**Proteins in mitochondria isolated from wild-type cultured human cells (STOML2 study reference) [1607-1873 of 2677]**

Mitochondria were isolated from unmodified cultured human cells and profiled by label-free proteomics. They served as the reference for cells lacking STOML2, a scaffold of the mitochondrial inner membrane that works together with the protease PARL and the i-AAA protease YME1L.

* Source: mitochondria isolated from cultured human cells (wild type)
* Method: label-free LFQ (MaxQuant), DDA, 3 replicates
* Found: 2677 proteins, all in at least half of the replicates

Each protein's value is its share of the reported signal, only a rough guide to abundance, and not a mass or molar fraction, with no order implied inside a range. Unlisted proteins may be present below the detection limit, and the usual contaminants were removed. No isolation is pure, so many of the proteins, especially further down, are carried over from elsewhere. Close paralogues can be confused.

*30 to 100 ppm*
* ABHD11 sn-1-specific diacylglycerol lipase ABHD11 [annotated in: mitochondrion]
* ACAD11 Acyl-CoA dehydrogenase family member 11 [annotated in: peroxisome and mitochondrion]
* ACADS Short-chain specific acyl-CoA dehydrogenase, mitochondrial [annotated in: mitochondrion]
* ACBD5 Acyl-CoA-binding domain-containing protein 5 [annotated in: peroxisome]
* ACOX1 Peroxisomal acyl-coenzyme A oxidase 1 [annotated in: peroxisome]
* ADAM10 Disintegrin and metalloproteinase domain-containing protein 10 [annotated in: cell membrane and Golgi]
* ADD3 Gamma-adducin [annotated in: cytoplasm and cytoskeleton]
* ADSS2 Adenylosuccinate synthetase isozyme 2 [annotated in: cytoplasm and mitochondrion]
* AIDA Axin interactor, dorsalization-associated protein
* AIMP2 Aminoacyl tRNA synthase complex-interacting multifunctional protein 2 [annotated in: cytoplasm and cytosol]
* AKR1A1 Aldo-keto reductase family 1 member A1 [annotated in: cytoplasm and cytosol]
* AKR7A2 Aflatoxin B1 aldehyde reductase member 2 [annotated in: mitochondrion and Golgi]
* ALG1 Chitobiosyldiphosphodolichol beta-mannosyltransferase [annotated in: endoplasmic reticulum]
* ANXA5 Annexin A5
* AP1G1 AP-1 complex subunit gamma-1 [annotated in: Golgi and cytoplasmic vesicle]
* AP1M1 AP-1 complex subunit mu-1 [annotated in: Golgi and cytoplasmic vesicle]
* AP2S1 AP-2 complex subunit sigma [annotated in: cell membrane and membrane]
* ARCN1 Coatomer subunit delta [annotated in: cytoplasm and Golgi]
* ARID2 AT-rich interactive domain-containing protein 2 [annotated in: nucleus]
* ARL3 ADP-ribosylation factor-like protein 3 [annotated in: Golgi and cytoplasm]
* ARPC3 Actin-related protein 2/3 complex subunit 3 [annotated in: cytoplasm and cytoskeleton]
* ATL2 Atlastin-2 [annotated in: endoplasmic reticulum]
* ATP6AP1 V-type proton ATPase subunit S1 [annotated in: endoplasmic reticulum and cytoplasmic vesicle]
* ATP6AP2 Renin receptor [annotated in: endoplasmic reticulum and lysosome]
* ATP6V0A1 V-type proton ATPase 116 kDa subunit a 1 [annotated in: cytoplasmic vesicle and clathrin-coated vesicle membrane]
* ATP6V1F V-type proton ATPase subunit F [annotated in: cytoplasmic vesicle and secretory vesicle]
* ATP6V1H V-type proton ATPase subunit H [annotated in: cytoplasmic vesicle and clathrin-coated vesicle membrane]
* ATPAF2 ATP synthase mitochondrial F1 complex assembly factor 2 [annotated in: mitochondrion]
* AUP1 Lipid droplet-regulating VLDL assembly factor AUP1 [annotated in: endoplasmic reticulum and lipid droplet]
* BLVRA Biliverdin reductase A [annotated in: cytoplasm and cytosol]
* BOLA3 BolA-like protein 3 [annotated in: mitochondrion]
* BTF3 Transcription factor BTF3 [annotated in: cytoplasm and nucleus]
* BUB3 Mitotic checkpoint protein BUB3 [annotated in: nucleus and chromosome]
* CACNA2D1 Voltage-dependent calcium channel subunit alpha-2/delta-1 [annotated in: membrane and cell membrane]
* CAMK2D Calcium/calmodulin-dependent protein kinase type II subunit delta [annotated in: cell membrane and sarcolemma]
* CAPRIN1 Caprin-1 [annotated in: cytoplasm and cytoplasmic ribonucleoprotein granule]
* CBX3 Chromobox protein homolog 3 [annotated in: nucleus]
* CD99L2 CD99 antigen-like protein 2 [annotated in: cell membrane and cell junction]
* CDC37 Hsp90 co-chaperone Cdc37 [annotated in: cytoplasm]
* CDC42BPA Serine/threonine-protein kinase MRCK alpha [annotated in: cytoplasm and cell projection]
* CDIPT CDP-diacylglycerol--inositol 3-phosphatidyltransferase [annotated in: endoplasmic reticulum and cell membrane]
* CELF1 CUGBP Elav-like family member 1 [annotated in: nucleus and cytoplasm]
* CEPT1 Choline/ethanolaminephosphotransferase 1 [annotated in: endoplasmic reticulum and nucleus]
* CHCHD5 Coiled-coil-helix-coiled-coil-helix domain-containing protein 5 [annotated in: mitochondrion]
* CHTOP Chromatin target of PRMT1 protein [annotated in: nucleus and nucleolus]
* CIRBP Cold-inducible RNA-binding protein [annotated in: nucleus and nucleoplasm]
* CLGN Calmegin [annotated in: endoplasmic reticulum]
* CLTB Clathrin light chain B [annotated in: cytoplasmic vesicle membrane and membrane]
* COASY Bifunctional coenzyme A synthase [annotated in: cytoplasm and mitochondrion]
* COL4A1/COL4A5 Collagen alpha-1(IV) chain [annotated in: secreted and extracellular space]
* COPS2 COP9 signalosome complex subunit 2 [annotated in: cytoplasm and nucleus]
* COX19 Cytochrome c oxidase assembly protein COX19 [annotated in: cytoplasm and cytosol]
* CPNE3 Copine-3 [annotated in: nucleus and cytoplasm]
* CSNK2B Casein kinase II subunit beta [annotated in: nucleus]
* CUTA Protein CutA
* CUX1 Homeobox protein cut-like 1 [annotated in: nucleus]
* DDT/DDTL D-dopachrome decarboxylase [annotated in: cytoplasm]
* DDX19A/DDX19B ATP-dependent RNA helicase DDX19A [annotated in: cytoplasm and nucleus]
* DDX46 Probable ATP-dependent RNA helicase DDX46 [annotated in: nucleus and cajal body]
* DEGS1 Sphingolipid delta(4)-desaturase DES1 [annotated in: mitochondrion and endoplasmic reticulum]
* DHRS7B Dehydrogenase/reductase SDR family member 7B [annotated in: endoplasmic reticulum]
* DIAPH1 Protein diaphanous homolog 1 [annotated in: cell membrane and cell projection]
* DKC1 H/ACA ribonucleoprotein complex subunit DKC1 [annotated in: nucleus and nucleolus]
* DNAJC3 DnaJ homolog subfamily C member 3 [annotated in: endoplasmic reticulum]
* DNAJC5 DnaJ homolog subfamily C member 5 [annotated in: cytoplasm and cytosol]
* DPM3 Dolichol-phosphate mannosyltransferase subunit 3 [annotated in: endoplasmic reticulum]
* DPYSL3 Dihydropyrimidinase-related protein 3 [annotated in: cytoplasm and cell projection]
* DPYSL5 Dihydropyrimidinase-related protein 5 [annotated in: cytoplasm]
* DSC2 Desmocollin-2 [annotated in: cell membrane and cell junction]
* DVL2 Segment polarity protein dishevelled homolog DVL-2 [annotated in: cell membrane and cytoplasm]
* EDF1 Endothelial differentiation-related factor 1 [annotated in: cytoplasm and nucleus]
* EIF3G Eukaryotic translation initiation factor 3 subunit G [annotated in: cytoplasm and nucleus]
* EIF3H Eukaryotic translation initiation factor 3 subunit H [annotated in: cytoplasm]
* EIF4B Eukaryotic translation initiation factor 4B
* EIF5 Eukaryotic translation initiation factor 5 [annotated in: cytoplasm]
* ERGIC1 Endoplasmic reticulum-Golgi intermediate compartment protein 1 [annotated in: endoplasmic reticulum and Golgi]
* ERLIN1 Erlin-1 [annotated in: endoplasmic reticulum]
* ESD S-formylglutathione hydrolase [annotated in: cytoplasm and cytoplasmic vesicle]
* EWSR1 RNA-binding protein EWS [annotated in: nucleus and cytoplasm]
* EXOC7 Exocyst complex component 7 [annotated in: cytoplasm and cytosol]
* F11R Junctional adhesion molecule A [annotated in: cell junction and tight junction]
* FARS2 Phenylalanine--tRNA ligase, mitochondrial [annotated in: mitochondrion]
* FARSB Phenylalanine--tRNA ligase beta subunit [annotated in: cytoplasm]
* FDPS Farnesyl pyrophosphate synthase [annotated in: cytoplasm]
* FDX2 Ferredoxin-2, mitochondrial [annotated in: mitochondrion]
* FHOD1 FH1/FH2 domain-containing protein 1 [annotated in: cytoplasm and cytoskeleton]
* FLAD1 FAD synthase [annotated in: mitochondrion and cytoplasm]
* FLVCR1 Choline/ethanolamine transporter FLVCR1 [annotated in: cell membrane and mitochondrion]
* FMNL2 Formin-like protein 2 [annotated in: cytoplasm]
* FOXRED1 FAD-dependent oxidoreductase domain-containing protein 1 [annotated in: mitochondrion]
* FTH1 Ferritin heavy chain [annotated in: cytoplasm and lysosome]
* GLB1 Beta-galactosidase [annotated in: lysosome and cytoplasm]
* GNAI1 Guanine nucleotide-binding protein G(i) subunit alpha-1 [annotated in: nucleus and cytoplasm]
* GNB4 Guanine nucleotide-binding protein subunit beta-4
* GOLM1 Golgi membrane protein 1 [annotated in: Golgi]
* GOLPH3 Golgi phosphoprotein 3 [annotated in: Golgi and mitochondrion]
* GOT1 Aspartate aminotransferase, cytoplasmic [annotated in: cytoplasm]
* GRAMD1A Protein Aster-A [annotated in: endoplasmic reticulum and cell membrane]
* GRPEL2 GrpE protein homolog 2, mitochondrial [annotated in: mitochondrion]
* GTF2F2 General transcription factor IIF subunit 2 [annotated in: nucleus]
* GUF1 Translation factor GUF1, mitochondrial [annotated in: mitochondrion]
* GUK1 Guanylate kinase [annotated in: photoreceptor inner segment and cytoplasm]
* HLA-B HLA class I histocompatibility antigen, B alpha chain [annotated in: cell membrane and endoplasmic reticulum]
* HMGA2 High mobility group protein HMGI-C [annotated in: nucleus]
* HP1BP3 Heterochromatin protein 1-binding protein 3 [annotated in: nucleus and chromosome]
* HSDL1 Inactive hydroxysteroid dehydrogenase-like protein 1 [annotated in: mitochondrion]
* HSPA4L Heat shock 70 kDa protein 4L [annotated in: cytoplasm and nucleus]
* HSPH1 Heat shock protein 105 kDa [annotated in: cytoplasm]
* HTATIP2 Protein HTATIP2 [annotated in: cytoplasm]
* HUWE1 E3 ubiquitin-protein ligase HUWE1 [annotated in: cytoplasm and nucleus]
* ISYNA1 Inositol-3-phosphate synthase 1 [annotated in: cytoplasm]
* ITGA2 Integrin alpha-2 [annotated in: membrane]
* ITGA5 Integrin alpha-5 [annotated in: cell membrane and cell junction]
* ITGAV Integrin alpha-V [annotated in: cell membrane and cell junction]
* JAGN1 Protein jagunal homolog 1 [annotated in: endoplasmic reticulum]
* JAM3 Junctional adhesion molecule C [annotated in: cell membrane and cell junction]
* KCTD12 BTB/POZ domain-containing protein KCTD12 [annotated in: presynaptic cell membrane and postsynaptic cell membrane]
* KPNA1 Importin subunit alpha-5 [annotated in: cytoplasm and nucleus]
* KPNA3 Importin subunit alpha-4 [annotated in: cytoplasm and nucleus]
* LACTB Serine beta-lactamase-like protein LACTB, mitochondrial [annotated in: mitochondrion]
* LAMTOR3 Ragulator complex protein LAMTOR3 [annotated in: late endosome membrane]
* LARP1 La-related protein 1 [annotated in: cytoplasm and cytoplasmic granule]
* LETMD1 LETM1 domain-containing protein 1 [annotated in: mitochondrion and nucleus]
* LIPA Lysosomal acid lipase/cholesteryl ester hydrolase [annotated in: lysosome]
* LMF2 Lipase maturation factor 2 [annotated in: endoplasmic reticulum]
* LPCAT2 Lysophosphatidylcholine acyltransferase 2 [annotated in: endoplasmic reticulum and Golgi]
* LSG1 Large subunit GTPase 1 homolog [annotated in: cytoplasm and endoplasmic reticulum]
* MAN2A1 Alpha-mannosidase 2 [annotated in: Golgi]
* MAOA Amine oxidase [flavin-containing] A [annotated in: mitochondrion]
* MAP4 Microtubule-associated protein 4 [annotated in: cytoplasm and cytoskeleton]
* MAPRE2 Microtubule-associated protein RP/EB family member 2 [annotated in: cytoplasm and cytoskeleton]
* MARS2 Methionine--tRNA ligase, mitochondrial [annotated in: mitochondrion]
* MAZ Myc-associated zinc finger protein [annotated in: nucleus]
* MBLAC2 Acyl-coenzyme A thioesterase MBLAC2 [annotated in: endoplasmic reticulum and cell membrane]
* MCAM Cell surface glycoprotein MUC18 [annotated in: membrane]
* MCM4 DNA replication licensing factor MCM4 [annotated in: nucleus and chromosome]
* MCM7 DNA replication licensing factor MCM7 [annotated in: nucleus and chromosome]
* MCUB Calcium uniporter regulatory subunit MCUb, mitochondrial [annotated in: mitochondrion]
* METTL15 12S rRNA N(4)-cytidine methyltransferase METTL15 [annotated in: mitochondrion]
* MFN1 Mitofusin-1 [annotated in: mitochondrion and cytoplasm]
* MIA2 Melanoma inhibitory activity protein 2 [annotated in: endoplasmic reticulum]
* MOB1A/MOB1B MOB kinase activator 1A
* MPV17 Mitochondrial inner membrane protein Mpv17 [annotated in: mitochondrion]
* MRPL21 Large ribosomal subunit protein bL21m [annotated in: mitochondrion]
* MRPL51 Large ribosomal subunit protein mL51 [annotated in: mitochondrion]
* MRPS11 Small ribosomal subunit protein uS11m [annotated in: mitochondrion]
* MRPS12 Small ribosomal subunit protein uS12m [annotated in: mitochondrion]
* MSI2 RNA-binding protein Musashi homolog 2 [annotated in: cytoplasm]
* MT-CYB Cytochrome b [annotated in: mitochondrion]
* MTA2 Metastasis-associated protein MTA2 [annotated in: nucleus]
* MTIF3 Translation initiation factor IF-3, mitochondrial [annotated in: mitochondrion]
* MYCBP c-Myc-binding protein [annotated in: cytoplasm and nucleus]
* NAA15 N-alpha-acetyltransferase 15, NatA auxiliary subunit [annotated in: cytoplasm and nucleus]
* NAA25 N-alpha-acetyltransferase 25, NatB auxiliary subunit [annotated in: cytoplasm]
* NCBP2AS2 Protein NCBP2AS2
* NIPBL Nipped-B-like protein [annotated in: nucleus and chromosome]
* NME3 Nucleoside diphosphate kinase 3 [annotated in: mitochondrion and cytoplasm]
* NOP2 28S rRNA (cytosine(4447)-C(5))-methyltransferase [annotated in: nucleus and nucleolus]
* NUBPL Iron-sulfur cluster transfer protein NUBPL [annotated in: mitochondrion]
* NUDT5 ADP-sugar pyrophosphatase [annotated in: nucleus]
* NUP160 Nuclear pore complex protein Nup160 [annotated in: nucleus and nuclear pore complex]
* NUP58 Nucleoporin p58/p45 [annotated in: nucleus and nuclear pore complex]
* OLA1 Obg-like ATPase 1 [annotated in: cytoplasm and nucleus]
* PDCD10 Programmed cell death protein 10 [annotated in: cytoplasm and Golgi]
* PDIA5 Protein disulfide-isomerase A5 [annotated in: endoplasmic reticulum]
* PDS5A Sister chromatid cohesion protein PDS5 homolog A [annotated in: nucleus]
* PFDN2 Prefoldin subunit 2 [annotated in: nucleus and cytoplasm]
* PHF5A PHD finger-like domain-containing protein 5A [annotated in: nucleus]
* PIGS GPI-anchor transamidase component PIGS [annotated in: endoplasmic reticulum]
* PIK3R2 Phosphatidylinositol 3-kinase regulatory subunit beta
* PLEKHA7 Pleckstrin homology domain-containing family A member 7 [annotated in: cell junction and adherens junction]
* PLGRKT Plasminogen receptor (KT) [annotated in: cell membrane]
* PLPBP Pyridoxal phosphate homeostasis protein
* POGLUT2 Protein O-glucosyltransferase 2 [annotated in: endoplasmic reticulum]
* POGLUT3 Protein O-glucosyltransferase 3 [annotated in: endoplasmic reticulum]
* PON2 Serum paraoxonase/arylesterase 2 [annotated in: membrane]
* PPP1CB Serine/threonine-protein phosphatase PP1-beta catalytic subunit [annotated in: cytoplasm and nucleus]
* PPP1R12A Protein phosphatase 1 regulatory subunit 12A [annotated in: cytoplasm and cytoskeleton]
* PPP1R9B Neurabin-2 [annotated in: cytoplasm and cytoskeleton]
* PPP2R2A Serine/threonine-protein phosphatase 2A 55 kDa regulatory subunit B alpha isoform
* PPP3CA Protein phosphatase 3 catalytic subunit alpha [annotated in: cytoplasm and cell membrane]
* PRAF2 PRA1 family protein 2 [annotated in: endosome membrane]
* PRMT1 Protein arginine N-methyltransferase 1 [annotated in: nucleus and nucleoplasm]
* PRORP Mitochondrial ribonuclease P catalytic subunit [annotated in: mitochondrion]
* PRRC2C Protein PRRC2C [annotated in: cytoplasm and stress granule]
* PSMA1 Proteasome subunit alpha type-1 [annotated in: cytoplasm and nucleus]
* PSMA7/PSMA8 Proteasome subunit alpha type-7 [annotated in: cytoplasm and nucleus]
* PSMB1 Proteasome subunit beta type-1 [annotated in: cytoplasm and nucleus]
* PSMC2 26S proteasome regulatory subunit 7 [annotated in: cytoplasm]
* PSMC6 26S proteasome regulatory subunit 10B [annotated in: cytoplasm and nucleus]
* PSMD11 26S proteasome non-ATPase regulatory subunit 11 [annotated in: nucleus and cytoplasm]
* PTCD1 Pentatricopeptide repeat-containing protein 1, mitochondrial [annotated in: mitochondrion]
* PTPN11 Tyrosine-protein phosphatase non-receptor type 11 [annotated in: cytoplasm and nucleus]
* PTPRG Receptor-type tyrosine-protein phosphatase gamma [annotated in: membrane]
* PUF60 Poly(U)-binding-splicing factor PUF60 [annotated in: nucleus]
* RAB13 Ras-related protein Rab-13 [annotated in: cell membrane and cytoplasmic vesicle membrane]
* RAB1A Ras-related protein Rab-1A [annotated in: Golgi and endoplasmic reticulum]
* RAB8B Ras-related protein Rab-8B [annotated in: cell membrane and cytoplasmic vesicle]
* RALY RNA-binding protein Raly [annotated in: nucleus]
* RECQL ATP-dependent DNA helicase Q1 [annotated in: nucleus]
* RFC4 Replication factor C subunit 4 [annotated in: nucleus]
* RMND1 Required for meiotic nuclear division protein 1 homolog [annotated in: mitochondrion]
* RNH1 Ribonuclease inhibitor [annotated in: cytoplasm and nucleus]
* RP2 Protein XRP2 [annotated in: cell membrane and cell projection]
* RPL37A/RPL37AP8 Large ribosomal subunit protein eL43 [annotated in: cytoplasm]
* RTCB RNA-splicing ligase RtcB homolog [annotated in: nucleus and cytoplasm]
* SAFB2 Scaffold attachment factor B2 [annotated in: cytoplasm and nucleus]
* SARS1 Serine--tRNA ligase, cytoplasmic [annotated in: cytoplasm and nucleus]
* SBDS Ribosome maturation protein SBDS [annotated in: cytoplasm and nucleus]
* SCFD1 Sec1 family domain-containing protein 1 [annotated in: cytoplasm and endoplasmic reticulum]
* SDF2L1 Stromal cell-derived factor 2-like protein 1 [annotated in: endoplasmic reticulum]
* SEC13 Protein SEC13 homolog [annotated in: cytoplasmic vesicle and copii-coated vesicle membrane]
* SF1 Splicing factor 1 [annotated in: nucleus]
* SF3A2 Splicing factor 3A subunit 2 [annotated in: nucleus]
* SF3B5 Splicing factor 3B subunit 5 [annotated in: nucleus]
* SH3GLB1 Endophilin-B1 [annotated in: cytoplasm and Golgi]
* SIGMAR1 Sigma non-opioid intracellular receptor 1 [annotated in: nucleus and cytoplasmic vesicle]
* SLC30A1 Proton-coupled zinc antiporter SLC30A1 [annotated in: cell membrane and basolateral cell membrane]
* SLC39A7 Zinc transporter SLC39A7 [annotated in: endoplasmic reticulum and Golgi]
* SLC6A6 Sodium- and chloride-dependent taurine transporter [annotated in: cell membrane]
* SLMAP Sarcolemmal membrane-associated protein [annotated in: cell membrane and sarcolemma]
* SMARCC2 SWI/SNF complex subunit SMARCC2 [annotated in: nucleus]
* SMPD4 Sphingomyelin phosphodiesterase 4 [annotated in: endoplasmic reticulum and Golgi]
* SNRPE Small nuclear ribonucleoprotein E [annotated in: cytoplasm and cytosol]
* SNW1 SNW domain-containing protein 1 [annotated in: nucleus]
* SNX27 Sorting nexin-27 [annotated in: early endosome membrane and cytoplasm]
* SOAT1 Sterol O-acyltransferase 1 [annotated in: endoplasmic reticulum]
* SPART Spartin [annotated in: cytoplasm and midbody]
* SPCS3 Signal peptidase complex subunit 3 [annotated in: endoplasmic reticulum]
* SPRYD4 SPRY domain-containing protein 4
* SPTLC2 Serine palmitoyltransferase 2 [annotated in: endoplasmic reticulum]
* SQOR Sulfide:quinone oxidoreductase, mitochondrial [annotated in: mitochondrion]
* SRGAP2/SRGAP2B/SRGAP2C SLIT-ROBO Rho GTPase-activating protein 2 [annotated in: cell membrane and cell projection]
* SRP14 Signal recognition particle 14 kDa protein [annotated in: cytoplasm]
* SRRT Serrate RNA effector molecule homolog [annotated in: nucleus and nucleoplasm]
* STAM Signal transducing adapter molecule 1 [annotated in: cytoplasm and early endosome membrane]
* STARD9 StAR-related lipid transfer protein 9 [annotated in: cytoplasm and cytoskeleton]
* STAU1 Double-stranded RNA-binding protein Staufen homolog 1 [annotated in: cytoplasm and rough endoplasmic reticulum]
* TAF15 TATA-binding protein-associated factor 2N [annotated in: nucleus and cytoplasm]
* TAP1 Antigen peptide transporter 1 [annotated in: endoplasmic reticulum]
* TBC1D10B TBC1 domain family member 10B [annotated in: cytoplasm and cell membrane]
* TEX264 Testis-expressed protein 264 [annotated in: endoplasmic reticulum and cytoplasmic vesicle]
* TIAL1 Nucleolysin TIAR [annotated in: nucleus and cytoplasm]
* TIMM10B Mitochondrial import inner membrane translocase subunit Tim10 B [annotated in: mitochondrion]
* TJP2 Tight junction protein 2 [annotated in: cell junction and adherens junction]
* TMED1 Transmembrane emp24 domain-containing protein 1 [annotated in: cell membrane and endoplasmic reticulum]
* TMEM11 Transmembrane protein 11, mitochondrial [annotated in: mitochondrion]
* TMEM177 Transmembrane protein 177 [annotated in: mitochondrion]
* TMEM97 Sigma intracellular receptor 2 [annotated in: rough endoplasmic reticulum membrane and nucleus]
* TMOD3 Tropomodulin-3 [annotated in: cytoplasm and cytoskeleton]
* TMUB1 Transmembrane and ubiquitin-like domain-containing protein 1 [annotated in: membrane and postsynaptic cell membrane]
* TPBG Trophoblast glycoprotein [annotated in: cell membrane]
* TPD52 Tumor protein D52
* TPP2 Tripeptidyl-peptidase 2 [annotated in: cytoplasm and nucleus]
* TRNT1 CCA tRNA nucleotidyltransferase 1, mitochondrial [annotated in: mitochondrion and cytoplasm]
* TRUB1 Pseudouridylate synthase TRUB1 [annotated in: nucleus and cytoplasm]
* TYSND1 Peroxisomal leader peptide-processing protease [annotated in: peroxisome]
* UBE2K Ubiquitin-conjugating enzyme E2 K [annotated in: cytoplasm]
* UBQLN1/UBQLN4 Ubiquilin-1 [annotated in: cytoplasm and nucleus]
* UFC1 Ubiquitin-fold modifier-conjugating enzyme 1
* UQCC4 Ubiquinol-cytochrome c reductase complex assembly factor 4 [annotated in: mitochondrion]
* USO1 General vesicular transport factor p115 [annotated in: cytoplasm and cytosol]
* VAMP7 Vesicle-associated membrane protein 7 [annotated in: cytoplasmic vesicle and secretory vesicle membrane]
* VKORC1L1 Vitamin K epoxide reductase complex subunit 1-like protein 1 [annotated in: endoplasmic reticulum]
* WDR1 WD repeat-containing protein 1 [annotated in: cytoplasm and cytoskeleton]
* ZFR Zinc finger RNA-binding protein [annotated in: nucleus and cytoplasm]
* ZNF207 BUB3-interacting and GLEBS motif-containing protein ZNF207 [annotated in: nucleus and chromosome]